**Retinoic acid**

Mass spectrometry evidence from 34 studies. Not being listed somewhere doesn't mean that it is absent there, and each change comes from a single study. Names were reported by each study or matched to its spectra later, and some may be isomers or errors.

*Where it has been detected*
blood serum (Homo sapiens) | 5 studies
blood plasma (Homo sapiens) | 5 studies
blood plasma (Mus musculus) | 3 studies
urine (Homo sapiens) | 2 studies
blood serum (Mus musculus) | 2 studies
kidney (Mus musculus) | 2 studies
pancreas (Homo sapiens) | 1 study
pluripotent stem cells (Homo sapiens) | 1 study
muscle (Homo sapiens) | 1 study
blood (Homo sapiens) | 1 study
left ventricle (Homo sapiens) | 1 study
MIA PaCa-2 cells (Homo sapiens) | 1 study
IMR-90 cells (Homo sapiens) | 1 study
bone marrow (Mus musculus) | 1 study
NIH-3T3 cells (Mus musculus) | 1 study
glioblastoma neurospheres (Mus musculus) | 1 study
cecal contents (Mus musculus with Bacteroides thetaiotaomicron) | 1 study
cecal contents (Mus musculus with Anaerostipes sp.) | 1 study
cecal contents (Mus musculus with Citrobacter portucalensis) | 1 study
feces (Mus musculus with Bacteroides thetaiotaomicron) | 1 study
feces (Mus musculus with Anaerostipes sp.) | 1 study
feces (Mus musculus with Citrobacter portucalensis) | 1 study
blood serum (Mus musculus with Citrobacter portucalensis) | 1 study
lung (Mus musculus) | 1 study
hypothalamus neurons (Mus musculus) | 1 study
feces (Mus musculus) | 1 study
blood plasma (Rattus norvegicus) | 1 study
blood plasma (Tamiasciurus hudsonicus) | 1 study
small intestine lumen (microbial community with Homo sapiens) | 1 study
stool (microbial community with Homo sapiens) | 1 study

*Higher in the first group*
five-member bacterial community vs germ-free [cecal contents of adult male Swiss Webster mice]: 3.1-fold (n=5)
six-member bacterial community vs germ-free [cecal contents of adult male Swiss Webster mice]: 3.3-fold (n=5)

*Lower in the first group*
conventional microbiota vs germ-free [cecal contents of adult male Swiss Webster mice]: 81-fold (n=3)
Clostridium sporogenes mono-colonization vs germ-free [cecal contents of adult male Swiss Webster mice]: 7.2-fold (n=4)
conventional microbiota vs germ-free [feces of adult male Swiss Webster mice]: 290-fold (n=3)
Bacteroides thetaiotaomicron mono-colonization vs germ-free [feces of adult male Swiss Webster mice]: 6-fold (n=4)
Clostridium sporogenes mono-colonization vs germ-free [feces of adult male Swiss Webster mice]: 16-fold (n=4)